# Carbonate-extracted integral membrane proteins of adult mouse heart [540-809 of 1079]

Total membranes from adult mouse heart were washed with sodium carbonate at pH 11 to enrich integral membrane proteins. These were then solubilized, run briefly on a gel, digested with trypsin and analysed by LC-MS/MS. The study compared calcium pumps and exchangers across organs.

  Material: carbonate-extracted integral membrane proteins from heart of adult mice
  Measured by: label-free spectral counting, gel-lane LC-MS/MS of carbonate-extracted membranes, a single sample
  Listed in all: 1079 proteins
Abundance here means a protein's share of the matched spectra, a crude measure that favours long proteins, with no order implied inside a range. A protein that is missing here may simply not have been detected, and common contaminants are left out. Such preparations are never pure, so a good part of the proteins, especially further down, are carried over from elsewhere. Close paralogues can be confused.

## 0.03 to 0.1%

  Abcc1
  Abcd1
  Abcg2
  Abhd16a
  Acad11
  Acads
  Ace
  Acot2
  Adam10
  Afg1l
  Ak1
  Ak2
  Akr1b1
  Arf3
  Arl6ip5
  Arl8b
  Armc10
  Atl2
  Atp1b3
  Atp2b2
  Atp6v0a1
  Atp6v0d1
  Atp8a1
  Bak1
  Camk2a
  Capn5
  Card19
  Cav3
  Cbr2
  Ccdc127
  Ccdc51
  Cd163
  Cdc42
  Cdh2
  Cds2
  Chchd6
  Cisd3
  Clpb
  Clptm1
  Clu
  Coq10a
  Coq9
  Cox20
  Cox7a2l
  Daam1
  Dhrs1
  Dhrs4
  Dhrs7b
  Dhrs7c
  Dnaja2
  Dnajc19
  Emd
  Entpd1
  Epb41l3
  Erlin2
  Fabp3
  Faf2
  Fcgrt
  Fech
  Fhl2
  Gnb1
  Gp1ba
  Gpi
  H2-D1
  Hacd2
  Higd1a
  Hras
  Hsd17b10
  Hsd17b12
  Hsd17b4
  Igf2r
  Ighm
  Igtp
  Itga5
  Itgb2
  Lamp1
  Lclat1
  Letmd1
  Lnpk
  Macrod1
  Maip1
  Mgst1
  Mief2
  Mtatp6
  Mtatp8
  Mtdh
  Mug1
  Mul1
  Myadm
  Naalad2
  Ndufb1
  Ndufv3
  Opa3
  Pdia6
  Pecam1
  Pex11b
  Pgm1
  Podxl
  Pon3
  Popdc2
  Prdx5
  Preb
  Pxmp2
  Rab1b
  Rab5a
  Rab5b
  Rhd
  Rhog
  Rpl13a
  Rpl17
  Rpl3
  Rpl8
  Rps18
  Rps2
  Rrbp1
  Rtn4
  Sgcg
  Sgpl1
  Slc25a10
  Slc25a24
  Slc25a35
  Slc2a3
  Smpd2
  Snta1
  Sod2
  Spcs2
  Stt3b
  Synj2bp
  Tecrl
  Timm23
  Timm9
  Timmdc1
  Tln2
  Tm9sf2
  Tm9sf3
  Tmed10
  Tmed9
  Tmem177
  Tmem43
  Tmx3
  Tomm20
  Tomm22
  Trak1
  Trap1
  Vamp3
  Vat1

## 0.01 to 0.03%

  Acad12
  Acly
  Acot13
  Acta1
  Actn1
  Adid
  Ap2b1
  Atp2a3
  Bag2
  Bcap29
  Bri3bp
  C1qbp
  Ca4
  Cacna1c
  Cav2
  Cd34
  Cd38
  Cd47
  Cd81
  Chp1
  Cisd2
  Ckmt1
  Coa3
  Coa7
  Comt
  Crip2
  Cybb
  Dhrs7
  Efr3a
  Eng
  Enpep
  Ephx2
  Ergic1
  Fermt2
  Fhl1
  Gm58354
  Golim4
  Gpd1
  Gpihbp1
  Gsn
  Gypa
  Gypc
  H1-2
  H2-Ab1
  H2-K1
  H2ax
  H2bc4
  H3-3a
  Higd2a
  Icam1
  Icam2
  Ilk
  Irgm1
  Kcnj11
  Lamp2
  Lamtor1
  Lmf2
  Lonp1
  Ly6c1
  Mbp
  Mcu
  Mfap5
  Micos10
  Mlycd
  Mtus2
  Myl6
  Ndufb2
  Nt5c3a
  Ogdhl
  Oma1
  Oxa1l
  Pam16
  Pc
  Pdf
  Pex16
  Plin3
  Plin5
  Ppox
  Ptgfrn
  Ptrh2
  Rab3a
  Rab8a
  Ralb
  Reep5
  Rhag
  Rmdn1
  Rpl15
  Rpl19
  Rpl32
  Rpl3l
  Rpl5
  Rps16
  Rras2
  Rtn3
  Sco2
  Sec62
  Serpina1b
  Slc20a2
  Slc29a1
  Smim20
  Snap23
  Sod1
  Sorbs1
  Stx4
  Stx7
  Surf4
  Tbl2
  Tkt
  Tmed2
  Tmed7
  Tmem109
  Tmem14c
  Tmem186
  Tmx1
  Tnni3
  Tomm40l
  Trabd
  Treml1
  Tuba4a
  Uba1
  Uggt1
  Uqcc1
  Vldlr
  Vti1b